**Protein content of whole wild-type Caenorhabditis elegans L1 larvae (1 to 246 of 4935)**

Bleach-synchronized wild-type (N2) L1 larvae were fed for a few hours, mock-irradiated and collected six hours later. They were then lysed whole in urea and analysed by label-free data-independent acquisition mass spectrometry. Because the entire animal is digested, the list mixes muscle, intestine, hypodermis, neurons and the small germline primordium of a first-stage larva.

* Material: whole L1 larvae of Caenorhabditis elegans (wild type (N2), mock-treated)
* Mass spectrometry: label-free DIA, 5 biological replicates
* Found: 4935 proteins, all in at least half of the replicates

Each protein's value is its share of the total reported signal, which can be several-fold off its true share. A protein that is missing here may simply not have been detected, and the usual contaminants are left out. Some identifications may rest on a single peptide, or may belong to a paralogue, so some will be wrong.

* act-3/act-2/act-4 – Actin-3 [P0DM42] | 5.7%
* his-3 – Histone H2A [P09588] | 2.7%
* ant-1.1 – Adenine Nucleotide Translocator [O45865] | 1.3%
* par-5/ftt-2 – 14-3-3-like protein 1 [P41932] | 1.2%
* lec-1 – 32 kDa beta-galactoside-binding lectin [P36573] | 1.1%
* rps-20 – Ribosomal Protein, Small subunit [Q8WQA8] | 0.93%
* ndk-1 – Nucleoside diphosphate kinase [Q93576] | 0.92%
* lev-11 – Tropomyosin isoforms a/b/d/f [Q22866] | 0.9%
* rps-18 – Ribosomal Protein, Small subunit [O18240] | 0.89%
* rpl-34 – Ribosomal Protein, Large subunit [A3QMC5] | 0.74%
* mlc-3 – Myosin, essential light chain [P53014] | 0.64%
* Y22D7AL.10 – 10 kDa heat shock protein, mitochondrial [Q965Q1] | 0.61%
* rps-24 – Ribosomal Protein, Small subunit [Q1XFY9] | 0.58%
* hsp-4 – Endoplasmic reticulum chaperone BiP homolog [P20163] | 0.57%
* rps-22 – Ribosomal Protein, Small subunit [O17218] | 0.55%
* F01G4.6 – Phosphate carrier protein, mitochondrial [P40614] | 0.54%
* hsp-60 – Chaperonin homolog Hsp-60, mitochondrial [P50140] | 0.54%
* F44E5.4 – Heat shock protein 70 [G5ECU5] | 0.52%
* gdh-1 – Glutamate dehydrogenase [Q23621] | 0.48%
* tbb-4/tbb-2 – Tubulin beta-4 chain [P41937] | 0.46%
* prdx-2 – Peroxiredoxin prdx-2 [A0A0K3AUJ9] | 0.46%
* rps-8 – Small ribosomal subunit protein eS8 [P48156] | 0.44%
* R07H5.8 – Adenosine kinase [Q93934] | 0.43%
* nap-1 – Nucleosome Assembly Protein [Q19007] | 0.43%
* pud-2.1 – Protein Up-regulated in Daf-2(Gf) [G5EBF3] | 0.42%
* rps-10 – Ribosomal Protein, Small subunit [O01869] | 0.41%
* act-5 – Actin [O45815] | 0.41%
* mup-2 – Troponin T [Q27371] | 0.4%
* Y69A2AR.18 – F-ATPase gamma subunit [Q95XJ0] | 0.4%
* tbb-2 – Tubulin beta-2 chain [P52275] | 0.4%
* tba-2 – Tubulin alpha-2 chain [P34690] | 0.4%
* atp-5 – ATP synthase subunit [Q17763] | 0.4%
* rpl-30 – Ribosomal Protein, Large subunit [Q9XWS4] | 0.4%
* his-11/his-4 – Histone H2B 1 [P04255] | 0.39%
* pck-1 – Phosphoenolypyruvate CarboxyKinase [O44906] | 0.38%
* Y37E3.8 – Large ribosomal subunit protein uL15 [Q9BKU5] | 0.37%
* atp-4 – ATP synthase subunit [O16517] | 0.37%
* rpl-14 – Ribosomal Protein, Large subunit [Q9XVE9] | 0.37%
* lec-6 – Galectin [Q9N384] | 0.36%
* vha-8 – V-type proton ATPase subunit E [Q95X44] | 0.36%
* rps-30 – 40S ribosomal protein S30 [Q18231] | 0.35%
* lec-2 – 32 kDa GBP [Q20684] | 0.35%
* lec-3 – Galectin [Q95ZI4] | 0.34%
* ifb-2 – Intermediate filament protein ifb-2 [Q19286] | 0.34%
* eat-6 – Sodium/potassium-transporting ATPase subunit alpha [P90735] | 0.34%
* inf-1 – Eukaryotic initiation factor 4A [P27639] | 0.32%
* tba-7 – Tubulin alpha chain [O18154] | 0.32%
* pdi-3 – Protein disulfide-isomerase [G5ED07] | 0.3%
* attf-2 – AT hook Transcription Factor family [O17406] | 0.3%
* rpl-10a – Large ribosomal subunit protein uL1 [Q9N4I4] | 0.3%
* trap-4 – TRanslocon-Associated Protein [Q9U238] | 0.29%
* C06A8.3 – SXP/RAL-2 family protein Ani s 5-like cation-binding domain-containing protein [Q17698] | 0.28%
* myo-5 – MYOsin heavy chain structural genes [Q21000] | 0.27%
* ucr-1 – Cytochrome b-c1 complex subunit 1, mitochondrial [P98080] | 0.27%
* lbp-9 – Fatty acid-binding protein homolog 9 [Q965W1] | 0.27%
* W08E12.7 – Peptidase M24 domain-containing protein [Q9N5B3] | 0.26%
* rpl-32 – Ribosomal Protein, Large subunit [Q22716] | 0.26%
* myo-3 – Myosin-3 [P12844] | 0.25%
* atp-3 – ATP synthase subunit [P91283] | 0.25%
* tkt-1 – TransKeTolase homolog [O17759] | 0.24%
* idh-1 – Isocitrate dehydrogenase [Q21032] | 0.24%
* pab-1 – Polyadenylate-binding protein [Q9U302] | 0.24%
* ifo-1 – Intermediate Filament Organize [Q20330] | 0.24%
* rps-6 – Small ribosomal subunit protein eS6 [Q9NEN6] | 0.24%
* ftt-2 – 14-3-3-like protein 2 [Q20655] | 0.23%
* rla-2 – Ribosomal protein, Large subunit, Acidic (P1) [Q9U1X9] | 0.22%
* asb-2 – ATP synthase F(0) complex subunit B2, mitochondrial [Q19126] | 0.22%
* vig-1 – VIG (Drosophila Vasa Intronic Gene) ortholog [H2KYR1] | 0.21%
* cpn-3 – Calponin-homology (CH) domain-containing protein [O01542] | 0.21%
* aqp-2 – AQuaPorin or aquaglyceroporin related [Q17571] | 0.21%
* ifc-2 – Intermediate filament protein ifc-2 [Q21067] | 0.21%
* clik-1 – CaLponIn-liKe proteins [Q23050] | 0.2%
* vgln-1 – ViGiLN homolog [Q17832] | 0.2%
* ZC247.1 – 63 kDa sperm flagellar membrane protein [G5EBP5] | 0.2%
* gfi-1 – GEI-4 (Four) Interacting protein [Q94246] | 0.19%
* rpl-3 – Large ribosomal subunit protein uL3 [P50880] | 0.19%
* vab-10 – Spectrin beta chain [A0A1N7SYN9] | 0.19%
* mdh-1 – Malate dehydrogenase, cytoplasmic [Q9UAV5] | 0.19%
* rps-11 – Ribosomal Protein, Small subunit [Q20206] | 0.19%
* acer-1 – ACEtyl-CoA Regulator [Q18599] | 0.18%
* acaa-2 – ACetyl-CoA Acyltransferase 2 homolog [O45552] | 0.18%
* R04F11.2 – ATP synthase F(0) complex subunit e, mitochondrial [Q21732] | 0.18%
* arf-1 – ADP-ribosylation factor 1-like 2 [Q10943] | 0.18%
* Y44A6D.2 – Antitoxin [Q9XXE2] | 0.18%
* dnj-13 – DNaJ domain (Prokaryotic heat shock protein) [Q20774] | 0.17%
* ril-1 – RNAi-Induced Longevity [O17694] | 0.17%
* pck-2 – Phosphoenolypyruvate CarboxyKinase [Q7JKI2] | 0.17%
* spp-14 – SaPosin-like Protein family [Q2XN18] | 0.17%
* gst-5 – Probable glutathione S-transferase 5 [Q09596] | 0.17%
* hsp-3 – Heat shock 70 kDa protein C [P27420] | 0.17%
* hmg-1.1 – HMG box domain-containing protein [G5EFV4] | 0.16%
* F29B9.11 – Cytochrome c oxidase polypeptide VIIc [Q9GYI1] | 0.16%
* acdh-1 – Acyl CoA DeHydrogenase [H2KZG6] | 0.16%
* T26E3.7 – ATPase F1/V1/A1 complex alpha/beta subunit nucleotide-binding domain-containing protein [O45827] | 0.16%
* tsn-1 – Tudor Staphylococcal Nuclease homolog [Q19328] | 0.15%
* fipr-21 – FIP (Fungus-Induced Protein) Related [Q20277] | 0.15%
* dct-16 – DAF-16/FOXO Controlled, germline Tumor affecting [Q9XX57] | 0.15%
* sca-1 – Calcium-transporting ATPase [G5EEK8] | 0.15%
* cmd-1 – Calmodulin [O16305] | 0.15%
* cdc-48.2 – Transitional endoplasmic reticulum ATPase homolog 2 [P54812] | 0.15%
* pat-10 – Paralysed Arrest at Two-fold [G5EF37] | 0.15%
* alh-1 – ALdehyde deHydrogenase [Q8IG19] | 0.15%
* sec-61 – Yeast SEC homolog [O18239] | 0.15%
* T03F1.11 – EF-hand domain-containing protein [P91423] | 0.15%
* C07D8.6 – NADP-dependent oxidoreductase domain-containing protein [P91020] | 0.14%
* spp-5 – SaPosin-like Protein family [Q86FL8] | 0.14%
* gpa-4/gpa-16 – Guanine nucleotide-binding protein alpha-4 subunit [Q9BIG5] | 0.14%
* gdi-1 – Rab GDP dissociation inhibitor [G5EBR1] | 0.14%
* hpo-18 – ATP synthase subunit epsilon, mitochondrial [O16298] | 0.14%
* iff-1 – Eukaryotic translation initiation factor 5A-1 [P34563] | 0.14%
* anc-1 – Nuclear anchorage protein 1 [Q9N4M4] | 0.14%
* sod-5 – Superoxide dismutase [Q27538] | 0.14%
* hrp-2 – HnRNP A1 homolog [Q9NLD1] | 0.14%
* got-2.2 – Aspartate aminotransferase [Q17994] | 0.14%
* isp-1 – Cytochrome b-c1 complex subunit Rieske, mitochondrial [O44512] | 0.14%
* F45H10.2 – Cytochrome b-c1 complex subunit 8 [O45525] | 0.14%
* C15H9.9 – Protein sleepless [Q18032] | 0.13%
* W09C5.8 – Cytochrome c oxidase subunit 4 [Q9U329] | 0.13%
* tufm-1 – Elongation factor Tu homologue [G5ECM6] | 0.13%
* ldh-1 – L-lactate dehydrogenase [Q27888] | 0.13%
* lec-5 – Galectin [G5EFI4] | 0.13%
* gtbp-1 – Ras GTPase-activating protein-binding protein gtbp-1 [Q21351] | 0.13%
* rab-10 – Ras-related protein Rab-10 [Q94148] | 0.13%
* spp-10 – SaPosin-like Protein family [Q4JFH6] | 0.12%
* nova-1 – NOVA kh (KH) homology domain homolog [Q9GRY9] | 0.12%
* kars-1 – Lysine--tRNA ligase [Q22099] | 0.12%
* ifa-1 – Intermediate filament protein ifa-1 [P90901] | 0.12%
* T22F3.3 – Alpha-1,4 glucan phosphorylase [Q9N5U1] | 0.12%
* trap-1 – TRanslocon-Associated Protein [Q95XT5] | 0.12%
* C44E4.4 – Lupus La protein [O01806] | 0.11%
* gpb-1 – G Protein, Beta subunit [D1MN68] | 0.11%
* tars-1 – Threonine--tRNA ligase, cytoplasmic [P52709] | 0.11%
* dct-18 – DAF-16/FOXO Controlled, germline Tumor affecting [O62277] | 0.11%
* gln-3 – Glutamine synthetase [Q2HQL4] | 0.11%
* alh-8 – Probable methylmalonate-semialdehyde/malonate-semialdehyde dehydrogenase [acylating], mitochondrial [P52713] | 0.11%
* abcf-2 – ABC transporter, class F [G5EFG4] | 0.11%
* pyk-1 – Pyruvate kinase [O17836] | 0.11%
* Y51F10.4 – Amino acid transporter transmembrane domain-containing protein [B5D5N6] | 0.11%
* frm-1 – FERM domain (Protein4.1-ezrin-radixin-moesin) family [G5EEG8] | 0.11%
* pmt-2 – Phosphoethanolamine N-methyltransferase 2 [Q22993] | 0.11%
* immp-2 – Inner Mitochondrial Membrane Protease [Q9N371] | 0.1%
* asb-1 – ATP synthase F(0) complex subunit B1, mitochondrial [Q20053] | 0.1%
* E02D9.1 – K Homology domain-containing protein [Q8MXD9] | 0.1%
* fkb-2 – Peptidylprolyl isomerase [Q9U2Q8] | 0.1%
* ogdh-1 – OxoGlutarate DeHydrogenase [U4PC51] | 0.1%
* nol-5 – NucleOLar protein [O45012] | 0.1%
* cct-7 – Chaperonin Containing TCP-1 [Q9TZS5] | 0.1%
* plp-1 – Transcriptional activator plp-1 [Q94230] | 0.1%
* F59C6.5 – NADH dehydrogenase [ubiquinone] 1 beta subcomplex subunit 10 [Q93831] | 0.1%
* T23E7.2 – Aggrecan core protein [H2KZS2] | 0.1%
* hip-1 – Hsp-70 Interacting Protein homolog [G5EE04] | 0.1%
* T27E9.2 – Cytochrome b-c1 complex subunit 6 [O45864] | 0.1%
* F23C8.5 – Electron transfer flavoprotein subunit beta [Q9TXI4] | 0.1%
* C32F10.8 – alanine transaminase [O01685] | 0.1%
* pes-9 – Patterned Expression Site [O18000] | 0.1%
* fkb-1 – Peptidylprolyl isomerase [Q20107] | 0.099%
* cey-4 – C. Elegans Y-box [G5EDV3] | 0.098%
* Y71F9AL.9 – CUE domain-containing protein [Q9N4I3] | 0.097%
* C49F8.3 – Domain of unknown function DB domain-containing protein [Q18709] | 0.096%
* C35B1.5 – Thioredoxin domain-containing protein [O45060] | 0.096%
* cct-8 – T-complex protein 1 subunit theta [Q9N358] | 0.096%
* imb-3 – IMportin Beta family [Q9N5V3] | 0.096%
* sqd-1 – Homologous to Drosophila SQD (Squid) protein [Q8MXR6] | 0.096%
* Y71H2AM.5 – Cytochrome oxidase c subunit VIb [Q9BL34] | 0.095%
* F44E5.1 – ATP synthase subunit e, mitochondrial [Q9XU97] | 0.095%
* tald-1 – Transaldolase [Q966C7] | 0.094%
* cytb-5.2 – YTochrome B [O01816] | 0.094%
* let-767 – Very-long-chain 3-oxooacyl-coA reductase let-767 [Q09517] | 0.094%
* clec-63 – C-type LECtin [O45444] | 0.094%
* dhs-28 – DeHydrogenases, Short chain [Q21481] | 0.094%
* C34E7.4 – GM2 Activator Protein family member [G5ECE7] | 0.094%
* cey-1 – C. Elegans Y-box [O62213] | 0.093%
* ddx-17 – DEAD boX helicase homolog [Q9XUW5] | 0.091%
* erm-1 – Moesin/ezrin/radixin homolog 1 [G5EBK3] | 0.091%
* spe-5 – V-type proton ATPase subunit B 2 [Q9N5A0] | 0.091%
* gpi-1 – Glucose-6-phosphate isomerase [Q9U1Q2] | 0.09%
* F52A8.1 – Uncharacterized protein [Q20637] | 0.09%
* Y37E3.17 – Dimethylglycine dehydrogenase, mitochondrial [H2L0N9] | 0.09%
* eif-3.j – Eukaryotic Initiation Factor [Q9XWP7] | 0.09%
* npa-1 – Nematode Polyprotein Allergen related [G5EF32] | 0.09%
* R151.2 – ribose-phosphate diphosphokinase [Q21994] | 0.089%
* gpc-2 – G Protein, Gamma subunit [G5ECT6] | 0.089%
* R04B5.11 – Transposase [Q21708] | 0.088%
* gpx-2 – Glutathione peroxidase 2 [O62327] | 0.088%
* sup-26 – SUPpressor [Q21900] | 0.087%
* pccb-1 – Propionyl Coenzyme A Carboxylase Beta subunit [Q20676] | 0.087%
* unc-54 – Myosin-4 [P02566] | 0.086%
* pud-1.2 – Protein Up-regulated in Daf-2(Gf) [G5EET8] | 0.086%
* sgt-1 – Small Glutamine-rich Tetratrico repeat protein [Q21746] | 0.085%
* gas-1 – Probable NADH dehydrogenase [ubiquinone] iron-sulfur protein 2, mitochondrial [Q93873] | 0.085%
* pbs-2 – Proteasome subunit beta type [O62102] | 0.084%
* vbh-1 – Vasa-and Belle-like Helicase [Q95XY1] | 0.084%
* gst-10 – Glutathione S-transferase P 10 [Q9N4X8] | 0.084%
* spc-1 – SPeCtrin [Q21408] | 0.083%
* fkb-6 – Peptidylprolyl isomerase [O45418] | 0.083%
* acdh-12 – Acyl CoA DeHydrogenase [Q19057] | 0.083%
* pbs-7 – Proteasome subunit beta [P90868] | 0.083%
* K08E3.5 – UTP--glucose-1-phosphate uridylyltransferase [Q9XUS6] | 0.083%
* Y43F4B.5 – Phosphoglucomutase-2 [O45934] | 0.081%
* vha-16 – Vacuolar H ATPase [Q95YD5] | 0.081%
* his-2 – Histone H3 [P08898] | 0.08%
* rpn-1 – Proteasome Regulatory Particle, Non-ATPase-like [Q9GZH5] | 0.08%
* B0272.3 – Probable 3-hydroxyacyl-CoA dehydrogenase B0272.3 [P41938] | 0.08%
* ucr-11 – Ubiquinol-Cytochrome c oxidoReductase complex [Q8MXI1] | 0.079%
* fkb-5 – Peptidylprolyl isomerase [P91180] | 0.078%
* R09B3.3 – RRM domain-containing protein [O45713] | 0.078%
* ola-1 – Obg-like ATPase 1 [P91917] | 0.078%
* copa-1 – Coatomer subunit alpha [Q9N4H7] | 0.078%
* lec-9 – Galectin [G5EC10] | 0.077%
* T24B8.3 – Prothymosin alpha [Q22719] | 0.077%
* ttr-17 – TransThyretin-Related family domain [Q9XWL1] | 0.077%
* nlp-24 – Neuropeptide-Like Protein [Q20011] | 0.077%
* pars-1 – Prolyl Amino-acyl tRNA Synthetase [Q22620] | 0.076%
* Y53G8AR.6 – SAP domain-containing protein [Q9N3G0] | 0.076%
* nex-1 – Annexin [G5EEA8] | 0.076%
* fln-1 – FiLamiN (Actin binding protein) homolog [Q9TYW4] | 0.076%
* rps-29 – Ribosomal Protein, Small subunit [P90983] | 0.076%
* gars-1 – Glycine--tRNA ligase [Q10039] | 0.075%
* lam-3 – Laminin subunit alpha lam-3 [G5ECE3] | 0.075%
* F13C5.2 – Bromo domain-containing protein [O76561] | 0.075%
* nep-17 – NEPrilysin metallopeptidase family [O45569] | 0.075%
* F49E2.5 – Nucleolar protein 16 [O45541] | 0.074%
* pdha-1 – Pyruvate dehydrogenase E1 component subunit alpha [Q8I111] | 0.074%
* sto-1/sto-4/mec-2 – Stomatin-1 [Q19200] | 0.074%
* Y39G8B.1 – NADP-dependent oxidoreductase domain-containing protein [Q9NAI5] | 0.074%
* C32D5.8 – protein-disulfide reductase [Q09489] | 0.073%
* ech-1.1 – Enoyl-CoA Hydratase [O17612] | 0.073%
* uba-1 – UBA (Human ubiquitin) related [Q27481] | 0.073%
* rpl-11.2 – Large ribosomal subunit protein uL5B [Q19162] | 0.073%
* nit-1 – NITrilase [Q23384] | 0.073%
* C33F10.12 – Phosphate carrier protein, mitochondrial [Q18390] | 0.073%
* eif-1.a – Eukaryotic Initiation Factor [Q9TXU7] | 0.072%
* gsto-1 – Glutathione transferase omega-1 [P34345] | 0.072%
* gpdh-2 – Glycerol-3-phosphate dehydrogenase [A7LPE5] | 0.071%
* K08D12.3 – CCHC-type domain-containing protein [Q966I7] | 0.071%
* kdp-1 – KASH (Klarsicht/ANC-1/Syne Homology) Domain Protein [Q95PZ1] | 0.071%
* Y54F10AM.5 – NADH dehydrogenase [ubiquinone] 1 alpha subcomplex subunit 8 [Q9BL03] | 0.071%
* chdp-1 – Calponin homology domain-containing protein [P91027] | 0.071%
* K03E5.2 – CaLponIn-liKe proteins [H2KZW0] | 0.071%
* eif-1 – Eukaryotic Initiation Factor [Q967F1] | 0.07%
* B0334.3 – 2-hydroxyacyl-CoA lyase [Q17474] | 0.07%
* F33D11.10 – RNA helicase [O44781] | 0.07%
* fasn-1 – Fatty Acid SyNthase [P91871] | 0.07%
* hxk-3 – Phosphotransferase [U4PBN7] | 0.069%
* C06G3.5 – adenosine deaminase [H2KYI5] | 0.069%
* sdha-2 – Succinate dehydrogenase [ubiquinone] flavoprotein subunit, mitochondrial [O44954] | 0.068%

Actin, histone H2A, the mitochondrial ADP/ATP translocator and 14-3-3 proteins lead the list, followed closely by ribosomal proteins. Body-wall muscle contractile components such as tropomyosin (lev-11), essential myosin light chain mlc-3 and troponin T (mup-2) rank high, as do several galectins (lec-1, lec-2, lec-3, lec-6) and the intestinal intermediate filament ifb-2.